**Polar metabolites in colonic mucosa of ex-germ-free C57BL/6J mice colonized at weaning**

These mice were born germ-free and moved out of isolators at weaning into cages with bedding from conventional mice, so that they acquired a gut microbiota. Colonic mucosal scrapings from unstressed adult males were analysed by untargeted reversed-phase LC-MS in positive ion mode for polar small molecules.

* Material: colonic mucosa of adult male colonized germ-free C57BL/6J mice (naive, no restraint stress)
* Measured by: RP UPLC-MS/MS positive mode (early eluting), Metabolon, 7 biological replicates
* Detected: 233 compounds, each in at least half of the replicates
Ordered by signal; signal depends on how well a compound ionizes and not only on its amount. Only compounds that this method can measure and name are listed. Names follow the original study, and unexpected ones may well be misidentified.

| rank | molecule |
| --- | --- |
| 1 | Creatine |
| 2 | Glutamic acid |
| 3 | Betaine |
| 4 | Choline |
| 5 | Glycerophosphocholine |
| 6 | N,N,N-Trimethyl-5-aminovaleric acid |
| 7 | 5-Aminovaleric acid |
| 8 | Proline |
| 9 | Phenylalanine |
| 10 | CAR 2:0 |
| 11 | Alanine |
| 12 | Carnitine |
| 13 | Isoleucine |
| 14 | Deoxycarnitine |
| 15 | Arginine |
| 16 | Glutamic acid gamma-methyl ester |
| 17 | Methionine |
| 18 | Leucine |
| 19 | Phosphocholine |
| 20 | Nicotinamide |
| 21 | Phosphate |
| 22 | Lysine |
| 23 | Aspartic acid |
| 24 | Threonine |
| 25 | Glutamine |
| 26 | Glycerophosphoethanolamine |
| 27 | Serine |
| 28 | Xanthine |
| 29 | Tyrosine |
| 30 | Nicotinic acid |
| 31 | Glutathione disulfide |
| 32 | AMP |
| 33 | CAR 4:0;OH |
| 34 | Creatinine |
| 35 | N,N-Dimethylalanine |
| 36 | GABA |
| 37 | Glycine |
| 38 | Betaine aldehyde |
| 39 | beta-Alanine |
| 40 | CAR 4:0 |
| 41 | Tryptophan |
| 42 | Methylphosphate |
| 43 | Asparagine |
| 44 | Citrulline |
| 45 | Pipecolic acid |
| 46 | Adenosine |
| 47 | Hypotaurine |
| 48 | trans-4-Hydroxyproline |
| 49 | IMP |
| 50 | CAR 3:0 |
| 51 | 4-Guanidinobutanoic acid |
| 52 | Guanidoacetic acid |
| 53 | N6-Carboxyethyllysine |
| 54 | ADMA or SDMA |
| 55 | Trigonelline |
| 56 | Trimethylamine N-oxide |
| 57 | Ascorbic acid |
| 58 | GMP |
| 59 | N6-Carboxymethyllysine |
| 60 | Adenine |
| 61 | Thioproline |
| 62 | Ornithine |
| 63 | N-Methylproline |
| 64 | N6,N6-Dimethyllysine |
| 65 | 5-Hydroxyindoleacetic acid |
| 66 | N-Methyl-GABA |
| 67 | Urea |
| 68 | Spermidine |
| 69 | CAR 5:0 |
| 70 | Prolylglycine |
| 71 | 5'-Methylthioadenosine |
| 72 | N,N-Dimethylvaline |
| 73 | Methionine sulfoxide |
| 74 | Cytidine |
| 75 | Stachydrine |
| 76 | N-Acetylglucosamine or N-Acetylgalactosamine |
| 77 | Dimethylglycine |
| 78 | Pantothenic acid |
| 79 | Ophthalmic acid |
| 80 | Urocanic acid |
| 81 | Cystathionine |
| 82 | N6-Methyllysine |
| 83 | N6,N6,N6-Trimethyllysine |
| 84 | CMP |
| 85 | Cysteine |
| 86 | Imidazolepropionic acid |
| 87 | N-Acetylglutamic acid |
| 88 | Fucose |
| 89 | Glutathione |
| 90 | N-Acetylputrescine |
| 91 | Pyridoxal |
| 92 | N1-Methyl-4-pyridone-3-carboxamide |
| 93 | Cysteine-glutathione disulfide |
| 94 | 3-Aminoisobutyric acid |
| 95 | beta-Guanidinopropionic acid |
| 96 | 3-Ureidopropionic acid |
| 97 | N-alpha-Acetylornithine |
| 98 | Sarcosine |
| 99 | Glycerol 3-phosphate |
| 100 | Argininosuccinic acid |
| 101 | Hydroxy-N6,N6,N6-trimethyllysine (tentative) |
| 102 | Methyl glucopyranoside |
| 103 | Glycerophosphoserine (tentative) |
| 104 | gamma-Glutamylglycine |
| 105 | Carboxyethyl-GABA |
| 106 | Ergothioneine |
| 107 | 3-Hydroxyisovalerylcarnitine |
| 108 | N,N,N-Trimethyl-alanylproline betaine |
| 109 | 3-Methylhistidine |
| 110 | N-Acetylglutamine |
| 111 | gamma-Glutamylglutamine |
| 112 | 1-Methylnicotinamide |
| 113 | N-Monomethylarginine |
| 114 | Serotonin |
| 115 | N-Acetylaspartic acid |
| 116 | CAR 4:1 |
| 117 | gamma-Glutamylvaline |
| 118 | Dihydroxyacetone phosphate |
| 119 | Nicotinamide N-oxide |
| 120 | 2-Methylserine |
| 121 | Glycerophosphoglycerol |
| 122 | N-Acetylserine |
| 123 | Kynurenine |
| 124 | gamma-Glutamylthreonine |
| 125 | Formiminoglutamic acid |
| 126 | Thiamine monophosphate |
| 127 | gamma-Glutamylglutamic acid |
| 128 | N1,N8-Diacetylspermidine (tentative) |
| 129 | Cadaverine |
| 130 | S-Adenosylmethionine |
| 131 | 2-Hydroxyglutaric acid |
| 132 | N-Methylalanine |
| 133 | Pyroglutamine (tentative) |
| 134 | 2-Pyrrolidineacetic acid |
| 135 | Homocitrulline |
| 136 | CAR 6:0;OH |
| 137 | Glycerophosphoinositol (tentative) |
| 138 | Spermine |
| 139 | 1-Pyrroline-5-carboxylic acid |
| 140 | Anserine |
| 141 | S-Methylcysteine |
| 142 | Thiamine |
| 143 | 1-Methyladenosine |
| 144 | N1-Methyl-2-pyridone-5-carboxamide |
| 145 | N1-Acetylspermidine or N8-Acetylspermidine |
| 146 | 1-Methyl-4-imidazoleacetic acid |
| 147 | 2-Aminoadipic acid |
| 148 | 1-Methyl-5-imidazoleacetic acid |
| 149 | gamma-Glutamyl-epsilon-lysine |
| 150 | gamma-Glutamylleucine |
| 151 | N-Acetylglycine |
| 152 | N-Acetylmethionine sulfoxide |
| 153 | gamma-Glutamylmethionine |
| 154 | 4-Hydroxybutyric acid |
| 155 | N-Acetylisoputreanine |
| 156 | Guanine |
| 157 | Putrescine |
| 158 | 7-Methylguanine |
| 159 | Pyridoxamine |
| 160 | 2-Oxoarginine (tentative) |
| 161 | gamma-Glutamylserine |
| 162 | Dihydrobiopterin |
| 163 | 1-Methylhistidine |
| 164 | N-Acetylarginine |
| 165 | Carboxymethylarginine |
| 166 | O-Methyltyrosine |
| 167 | Homostachydrine (tentative) |
| 168 | Cysteinylglycine |
| 169 | Mevalonolactone |
| 170 | gamma-Glutamyllysine |
| 171 | Indole-3-carboxaldehyde |
| 172 | N-Acetylasparagine |
| 173 | 5-(Galactosylhydroxy)lysine |
| 174 | Pyridoxamine 5'-phosphate |
| 175 | Imidazoleacetic acid |
| 176 | gamma-Glutamyltyrosine |
| 177 | gamma-Glutamylisoleucine (tentative) |
| 178 | Fructosyllysine |
| 179 | Phe-Gly |
| 180 | gamma-Glutamylphenylalanine |
| 181 | gamma-Glutamylhistidine |
| 182 | 1-Methylhistamine |
| 183 | CAR 3:0;DC |
| 184 | Nicotinic acid riboside |
| 185 | Succinylcarnitine |
| 186 | N-Acetylhistamine |
| 187 | Isoputreanine |
| 188 | Riboflavin |
| 189 | 3-Ureidoisobutyric acid |
| 190 | 2-Aminoheptanoic acid |
| 191 | Cytosine |
| 192 | Imidazolelactic acid |
| 193 | N-Acetylglucosaminylasparagine |
| 194 | N-Acetylhistidine |
| 195 | Nicotinamide riboside |
| 196 | Histidine methyl ester |
| 197 | 3-Amino-2-piperidone |
| 198 | CAR 6:0;DC |
| 199 | Histamine |
| 200 | Tiglylcarnitine |
| 201 | Phosphoserine |
| 202 | 5-Methylthioribose (tentative) |
| 203 | Glycitein |
| 204 | Glycylvaline |
| 205 | Methylguanidine |
| 206 | Anthranilic acid |
| 207 | Leucylglycine |
| 208 | 2'-O-Methylcytidine |
| 209 | N4-Acetylcytidine |
| 210 | Alanylleucine |
| 211 | 1-Methyladenine |
| 212 | Glycylleucine |
| 213 | Picolinic acid |
| 214 | 4-Hydroxyglutamic acid |
| 215 | gamma-Glutamylcysteine |
| 216 | N-Acetylcitrulline |
| 217 | Quinolinic acid |
| 218 | Pro-Hyp-Pro |
| 219 | Leucylglutamine (tentative) |
| 220 | 2'-Deoxycytidine |
| 221 | 3-Methylglutarylcarnitine |
| 222 | N-Carbamoylalanine |
| 223 | N-Acetylproline |
| 224 | 2'-Deoxyadenosine |
| 225 | Tryptophylglycine |
| 226 | dCMP |
| 227 | gamma-Glutamyltryptophan |
| 228 | N-Acetylcysteine |
| 229 | Phe-Ala |
| 230 | 1-Methylinosine |
| 231 | gamma-Glutamylcitrulline (tentative) |
| 232 | Homocarnosine |
| 233 | Tryptamine |

The profile is led by creatine, glutamate, betaine, choline and glycerophosphocholine. Microbiota-dependent compounds such as 5-aminovaleric acid, N,N,N-trimethyl-5-aminovaleric acid and deoxycarnitine are prominent, consistent with an established microbiota.